**Danio rerio pfkpb ATP-dependent 6-phosphofructokinase [X1WDM7]**

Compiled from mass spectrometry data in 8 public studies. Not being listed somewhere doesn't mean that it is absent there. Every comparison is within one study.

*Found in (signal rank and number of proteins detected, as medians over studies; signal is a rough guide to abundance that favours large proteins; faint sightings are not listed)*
ventricle	no. 280 of 5000 (1 study)
atrium	no. 340 of 5300 (1 study)
heart	no. 210 of 1200 (1 study)
heart ventricle	no. 230 of 440 (1 study)
heart atrium	no. 320 of 830 (1 study)
eye	no. 620 of 2700 (1 study)
PAC2 cells	no. 2700 of 6400 (1 study)
larva	no. 3300 of 6000 (1 study)
sperm	no. 3300 of 4700 (1 study)